# Mus musculus U3 small nucleolar RNA-associated protein 6 homolog (Utp6)

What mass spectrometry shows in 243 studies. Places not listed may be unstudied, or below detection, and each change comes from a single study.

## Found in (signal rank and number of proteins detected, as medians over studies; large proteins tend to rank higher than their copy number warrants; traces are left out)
N9 microglia; rank 490 of 6300 (1 study)
CGR8 cells; rank 630 of 6000 (1 study)
lymph node T cells; rank 690 of 7000 (1 study)
MH22a cells; rank 680 of 6300 (1 study)
NSC-34 cells; rank 790 of 6300 (1 study)
Th17 cells; rank 820 of 4600 (2 studies, 76 to 1600)
immortalized macrophages; rank 880 of 4900 (1 study)
ML-1 cells; rank 1100 of 7000 (1 study)
cortical GFP-negative cells; rank 870 of 4700 (1 study)
gastruloids; rank 930 of 5000 (1 study)
LLC cells; rank 970 of 5500 (1 study)
small cell lung cancer cells; rank 1000 of 5700 (1 study)
B16-F10 cells; rank 1200 of 7400 (1 study)
embryo head; rank 1300 of 7400 (1 study)
activated CD4+ T cells; rank 1000 of 4600 (2 studies, 990 to 1000)
embryo; rank 1200 of 5700 (1 study)
Th2 cells; rank 1400 of 7200 (2 studies, 1300 to 1500)
MIN6 cells; rank 1600 of 8300 (1 study)
spermatocytes; rank 1400 of 7000 (1 study)
head; rank 1300 of 5800 (1 study)
activated B cells; rank 1600 of 7800 (2 studies, 1100 to 2000)
embryonic stem cells; rank 1300 of 5000 (24 studies, middle half 1000 to 1600)
bone marrow-derived macrophages; rank 1700 of 7800 (3 studies, 1400 to 2700)
retinal progenitor cells; rank 1300 of 4700 (1 study)
pluripotent stem cells; rank 1600 of 7000 (1 study)
activated splenocytes; rank 1400 of 5000 (1 study)
T-cell blasts; rank 1300 of 4100 (1 study)
naive CD4+ T cells; rank 1300 of 4200 (2 studies, 890 to 1800)
somites; rank 1800 of 7500 (1 study)
Hoxb8 progenitor cells; rank 1400 of 4800 (1 study)
cytotoxic T cells; rank 1700 of 6600 (5 studies, 1600 to 1800)
preCFU-E bone marrow progenitors; rank 1400 of 4400 (1 study)
hepatoma cells; rank 2000 of 8600 (1 study)
fibroblasts; rank 1700 of 6400 (2 studies)
anterior presomitic mesoderm; rank 1900 of 7500 (1 study)
B cells; rank 1700 of 6000 (3 studies, 1100 to 2300)
colon epithelial cells; rank 1800 of 6200 (2 studies, 1700 to 1800)
BV-2 cells; rank 1800 of 6200 (3 studies, 1800 to 2700)
blood progenitor cells; rank 2100 of 8300 (1 study)
LM3 cells; rank 1800 of 5800 (1 study)
posterior presomitic mesoderm; rank 2000 of 7400 (1 study)
CD8+ T cells; rank 1900 of 6600 (13 studies, middle half 1100 to 2200)
kidney medullary cells; rank 1500 of 4200 (1 study)
E0771 cells; rank 1800 of 6000 (1 study)
hematopoietic progenitor cells; rank 2000 of 6600 (1 study)
Pfa1 cells; rank 1600 of 4100 (1 study)
naive CD8+ T cells; rank 1700 of 4700 (2 studies, 1400 to 2000)
muscle satellite cells; rank 1300 of 2700 (1 study)
BMA3.1A7 cells; rank 1900 of 5500 (1 study)
Neuro-2a cells; rank 2200 of 6900 (3 studies, 2000 to 2600)
Ba/F3 cells; rank 1800 of 4900 (3 studies, 1600 to 1900)
γδT17 cells; rank 2000 of 6100 (1 study)
T cells; rank 2100 of 6100 (3 studies, 830 to 2200)
cortical astrocytes; rank 2200 of 6500 (1 study)
preMegE bone marrow progenitors; rank 1800 of 4200 (1 study)
lung adenocarcinoma cells; rank 2100 of 5500 (1 study)
embryonic fibroblasts; rank 2200 of 6400 (18 studies, middle half 1500 to 2700)
spleen B cells; rank 2200 of 5900 (2 studies, 1700 to 2800)
CD4+ T cells; rank 2500 of 7100 (6 studies, 1300 to 3200)
IMG microglial cells; rank 2600 of 7700 (2 studies, 2500 to 2600)
NIH-3T3 cells; rank 2100 of 4900 (5 studies, 1100 to 2500)
lung tumor-derived cells; rank 1300 of 1800 (1 study)
immortalized bone marrow-derived macrophages; rank 2100 of 5100 (3 studies, 1500 to 2500)
MutuDC cells; rank 2500 of 6400 (1 study)
spermatogonia; rank 2400 of 5900 (2 studies, 1600 to 3200)
J774A.1 cells; rank 2400 of 5900 (1 study)
B16 cells; rank 2400 of 5600 (1 study)
intestinal organoids; rank 2400 of 5300 (2 studies)
Hoxb8-FL cells; rank 1700 of 2600 (1 study)
Y1 cells; rank 1900 of 3400 (1 study)
pancreatic cancer organoids; rank 2400 of 5100 (1 study)
MEF cells; rank 2400 of 5100 (1 study)
muscle stem cells; rank 2600 of 5800 (2 studies, 2200 to 3000)
blastocyst; rank 2100 of 4000 (2 studies, 1400 to 2900)
marginal zone B cells; rank 2400 of 4900 (1 study)
splenic marginal zone B cells; rank 2400 of 4900 (1 study)
spinal cord stem cell cultures; rank 2400 of 4900 (1 study)
neocortex; rank 2500 of 5100 (1 study)
CLU177 cells; rank 2300 of 4100 (1 study)
primary myoblasts; rank 2600 of 5000 (2 studies, 1600 to 3500)
fetal liver HSPCs; rank 2200 of 3800 (1 study)
colon epithelium (Mus musculus with Citrobacter rodentium); rank 2900 of 6300 (1 study)
neural stem cells; rank 2900 of 6000 (2 studies, 1600 to 4200)
spinal cord neural stem cells; rank 2800 of 5400 (1 study)
RAW264.7 cells; rank 2800 of 5300 (3 studies, 1800 to 3200)
AML cells; rank 2900 of 5600 (1 study)
osteoclasts; rank 2300 of 3500 (1 study)
microglia; rank 3400 of 7200 (4 studies, 1500 to 3700)
thymus; rank 3500 of 7900 (2 studies, 3200 to 3800)
KP-1 cells; rank 2400 of 3600 (1 study)
Hepa 1-6 cells; rank 3100 of 6100 (2 studies, 3000 to 3300)
pancreatic epithelial cells; rank 3000 of 5400 (1 study)
hepatocytes; rank 3400 of 7100 (2 studies, 3300 to 3600)
C2C12 cells; rank 3200 of 6100 (2 studies, 3200 to 3300)
mIMCD-3 cells; rank 3000 of 5100 (2 studies, 2300 to 3600)
tenocytes; rank 3300 of 6200 (1 study)
GT1-7 cells; rank 2700 of 4200 (1 study)
Hoxb8-derived neutrophils; rank 2700 of 3900 (1 study)
cancer-associated fibroblasts; rank 3200 of 5500 (1 study)
natural killer cells; rank 2900 of 4600 (2 studies, 2900 to 3000)
paw skin; rank 3600 of 6900 (2 studies, 3100 to 4200)
bone marrow pro/pre-B cells; rank 2800 of 4200 (1 study)
splenic red pulp macrophages; rank 3500 of 6400 (1 study)
gastric epithelial cells; rank 2900 of 4400 (1 study)
lung fibroblasts; rank 3800 of 7100 (1 study)
iKras PDAC cells; rank 3300 of 5100 (1 study)
bone marrow inflammatory monocytes; rank 3800 of 6700 (1 study)
pancreatic cancer cells; rank 3900 of 7100 (1 study)
small intestine epithelium; rank 3300 of 4900 (1 study)
cortical neurons (Mus musculus with West Nile virus); rank 3300 of 4800 (1 study)
bEnd.3 cells; rank 3600 of 5600 (1 study)
glomeruli; rank 4700 of 9700 (1 study)
spleen; rank 4300 of 8100 (7 studies, 2700 to 5300)
spinal cord macrophages; rank 4600 of 8400 (1 study)
colon; rank 5000 of 9400 (2 studies, 4000 to 5900)
pancreas; rank 4400 of 7400 (2 studies, 3800 to 5100)
kidney; rank 4800 of 8700 (2 studies, 3500 to 6100)
testis; rank 4900 of 8900 (2 studies, 4300 to 5500)
liver; rank 4500 of 7600 (10 studies, middle half 4000 to 5100)
round spermatids; rank 4400 of 7000 (1 study)
peritoneal macrophages; rank 4400 of 6800 (1 study)
mast cells; rank 4400 of 6600 (1 study)
ovary; rank 4600 of 6900 (2 studies, 3900 to 5200)
astrocytes; rank 4300 of 6200 (1 study)
intestinal epithelial cells; rank 4700 of 7300 (1 study)
cultured microglia; rank 4700 of 7000 (1 study)
podocytes; rank 4900 of 7400 (1 study)
brown adipose tissue; rank 5200 of 7900 (1 study)
visceral adipose tissue; rank 5500 of 8700 (1 study)
pancreatic islets; rank 5500 of 8500 (2 studies, 5000 to 5900)
subcutaneous adipose tissue; rank 5500 of 8700 (1 study)
forebrain; rank 5200 of 7600 (1 study)
lung; rank 6000 of 9700 (1 study)
kidney glomerulus; rank 5800 of 8800 (1 study)
brain; rank 6500 of 9700 (2 studies, 6100 to 6800)

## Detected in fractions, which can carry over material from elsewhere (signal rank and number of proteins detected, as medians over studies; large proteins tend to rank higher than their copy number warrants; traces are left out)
embryonic stem cells, mitotic chromosomes; rank 310 of 3100 (1 study)
pluripotent stem cells, chromatin; rank 420 of 5600 (1 study)
embryonic stem cells, chromatin; rank 510 of 3500 (5 studies, 76 to 780)
embryonic stem cells, nucleus; rank 630 of 4900 (2 studies, 580 to 680)
leptotene/zygotene spermatocytes, chromatin; rank 470 of 1700 (1 study)
early differentiated embryonic stem cells, chromatin; rank 760 of 4200 (1 study)
epiblast stem cells, chromatin; rank 810 of 4000 (1 study)
C2C12 cells, nucleus; rank 1000 of 5800 (1 study)
stem cells, chromatin; rank 960 of 4600 (1 study)
embryonic stem cells, nuclear extract; rank 940 of 3800 (1 study)

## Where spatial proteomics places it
nucleus, non-chromatin; E14TG2a cells

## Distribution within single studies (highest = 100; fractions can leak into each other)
blastocyst 100, morula 59, 8-cell embryo 33, 4-cell embryo 27, down to MII oocytes 8
BV-2 cells 100, microglia 64, cultured microglia 17
paw skin 100, dorsal root ganglion 13
fractions of neural stem cells: nucleus 100, whole 25, cytosol 22

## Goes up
LPS + IL-4 stimulation vs naive — primary B cells from mouse lymph nodes, activated in culture — 3.1x (n=3)
activated vs naive — primary B cells from mouse lymph nodes — 3.6x (n=3)
LPS and IL-4 (24 h) vs naive — CD19+ B cells sorted from lymph nodes of adult C57BL/6 mice — 1.8x (n=3)
TLR9 ligand added vs none, in wild-type B cells stimulated with anti-IgM and anti-CD40 — splenic CD23+ B cells from mice, purified and stimulated in vitro — 1.5x (n=4)
TLR9 ligand added vs none, in Rock1 knockout B cells stimulated with anti-IgM and anti-CD40 — splenic CD23+ B cells from mice, purified and stimulated in vitro — 1.4x (n=4)
anti-IgM + anti-CD40 (40 h) vs naive — B cells purified from lymph nodes of adult C57BL/6 mice — 1.8x (n=3)
anti-IgM + anti-CD40 + IL-4 (40 h) vs naive — B cells purified from lymph nodes of adult C57BL/6 mice — 1.7x (n=3)
leukemia with heterozygous mutant IL7R vs control pro/pre-B cells — sorted CD45-intermediate B220-intermediate IgM-negative pro- and pre-B cell precursors from bone marrow of mice — 1.7x (n=3)
leukemia with homozygous mutant IL7R vs control pro/pre-B cells — sorted CD45-intermediate B220-intermediate IgM-negative pro- and pre-B cell precursors from bone marrow of mice — 2.1x (n=3)
CD3/CD28 activation for 48 h vs non-stimulated, empty vector — primary CD4+ T cells from mice transduced with an empty vector — 1.6x (n=4)
CD3/CD28 stimulation for 48 h vs not stimulated, Foxk1 knockout — CD8+ T cells from wild-type mice — 2.1x (n=4)
wild-type C. rodentium-attached cells (6 dpi) vs uninfected — EpCAM+ colonic epithelial cells sorted from distal colon of C57BL/6 mice — 1.7x (n=3)
CRM12 C. rodentium-attached cells (6 dpi) vs uninfected — EpCAM+ colonic epithelial cells sorted from distal colon of C57BL/6 mice — 1.9x (n=3)
Beng50 vs untreated, wild-type cells — cultured mouse cells with wild-type ZNG1 — 1.6x (n=4)
CYLD-deficient vs wild-type, day 4 of reprogramming — mouse embryonic fibroblasts and early iPSC colonies during reprogramming with Yamanaka factors — 1.9x (n=3)
day 3 vs day 0 of reprogramming, wild-type — mouse embryonic fibroblasts and early iPSC colonies during reprogramming with Yamanaka factors — 1.6x (n=3)
day 3 vs day 0 of reprogramming, CYLD-deficient — mouse embryonic fibroblasts and early iPSC colonies during reprogramming with Yamanaka factors — 1.6x (n=3)
ischemia-reperfusion injury vs sham, both on methionine-deprived diet — kidney of male mice — 1.5x (n=3)
liver-specific Lonp1 knockout vs wild type — liver of mice — 1.8x (n=3)
low arginine vs normal arginine medium, both with DMSO — mouse MBEC4 brain microvascular endothelial cells — 1.8x (n=3)
low arginine vs normal arginine medium, both with GCN2iB — mouse MBEC4 brain microvascular endothelial cells — 1.7x (n=3)
24 h activation with anti-CD3/CD28 vs resting, young mice — naive CD4+ T cells purified from spleens of mice — 6x (n=3)
round spermatids vs late diplotene spermatocytes — sorted male germ cells from mouse testis — 8.9x (n=3)

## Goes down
FOXO inhibitor vs none, both under mTOR inhibitor for 2 days — single pre-implantation mouse embryos — 1.9x (n=5)
C. rodentium-attached vs non-attached cells, wild-type infection at 6 dpi — EpCAM+ colonic epithelial cells sorted from distal colon of C57BL/6 mice — 2.1x (n=3)
C. rodentium-attached vs non-attached cells, CRM12 infection at 6 dpi — EpCAM+ colonic epithelial cells sorted from distal colon of C57BL/6 mice — 1.5x (n=3)
ZNG1 mutant vs wild type, both with Beng50 — cultured mouse cells with mutant ZNG1 vs cultured mouse cells with wild-type ZNG1 — 2.3x (n=4)
Elp3 knockout vs control, both with 50 nM rapamycin — mouse EPP2 pancreatic cancer cells with doxycycline-induced Cas9 — 1.7x (n=5)
50 nM rapamycin (40 h) vs DMSO in Ctu1 knockout cells — mouse EPP2 pancreatic cancer cells with doxycycline-induced Cas9 — 1.6x (n=5)
50 nM rapamycin (40 h) vs DMSO in Elp3 knockout cells — mouse EPP2 pancreatic cancer cells with doxycycline-induced Cas9 — 1.7x (n=5)
day 4 neutrophils vs day 0 progenitors, control cells — neutrophils differentiated from mouse Hoxb8 cells for 4 days vs mouse Hoxb8 cell-derived progenitors, before differentiation — 2.6x (n=3)
Pam3CSK4 priming then transfected Kdo2-lipid A vs untreated — immortalized bone-marrow-derived macrophages from mice — 1.6x (n=3)
differentiated enterocyte-like state (Wnt inhibition with IWP-2) vs crypt-like state (Wnt stimulation with CHIR99021) — mini-gut organoids grown from mouse Lgr5+ intestinal stem cells in Matrigel — 3x (n=3)
differentiated (Wnt inhibition, IWP-2) vs crypt-like (Wnt stimulation, CHIR99021) — mini-gut organoids grown in Matrigel from mouse Lgr5+ intestinal stem cells — 2.8x (n=3)
4 weeks vs 1 week of age — kidney of C57BL/6J mice — 1.8x (n=10)
IL-4 vs untreated — cultured primary mouse mast cells — 1.8x (n=4)
IL-4 and IL-33 vs untreated — cultured primary mouse mast cells — 1.8x (n=4)
IgE, IL-4 and IL-33 vs untreated — cultured primary mouse mast cells — 1.7x (n=4)
postnatal day 5 vs day 2 — oocytes isolated from mouse ovaries — 1.8x (n=6)
ERK inhibitor (24 h) vs DMSO — primary myoblasts isolated from mouse gastrocnemius muscle and expanded in culture — 2.4x (n=3)
zygotene vs leptotene spermatocytes — sorted male germ cells from mouse testis — 1.5x (n=3)
early diplotene vs late pachytene spermatocytes — sorted male germ cells from mouse testis — 1.8x (n=3)

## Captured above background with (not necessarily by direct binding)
flow-sorted mitotic chromosomes vs mitotic lysate pellet — mitotic lysate pellet of metaphase-arrested mouse E14Tg2a embryonic stem cells — 6.3x (n=3)
EU-labelled vs no-EU control, 2 h of NANOG degradation — EU-RNA click-chemistry pull-downs from mouse embryonic stem cells — 2.3x (n=3)
FLAG-Trnp1 pull-down vs untagged Trnp1 control — anti-FLAG pull-downs from nuclear extracts of mouse P19 cells expressing Trnp1 — 3x (n=3)
SSBP1 antibody vs PABPC1 antibody — antibody-guided proximity-labeling pull-downs from mouse RAW264.7 macrophage cells — 2.8x (n=3)

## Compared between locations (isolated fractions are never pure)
GFP-positive interneurons vs GFP-negative cells, both sham — Mus musculus — 4.3x lower (n=6)
villi vs crypts, both pair-fed — Mus musculus — 2.7x lower (n=7)
kidney vs liver, ZT4 — Mus musculus nuclear extract — 1.9x lower (n=3)
kidney vs liver, ZT7 — Mus musculus nuclear extract — 1.9x lower (n=3)
lung vs liver, ZT7 — Mus musculus nuclear extract — 3.5x lower (n=3)
nucleus vs whole cell input — mouse neural stem cells — 4x higher (n=4)
nucleus vs cytosol — mouse neural stem cells — 4.4x higher (n=4)
exosomes vs parental cell lysate — Mus musculus T-cell blasts — 53x lower (n=3)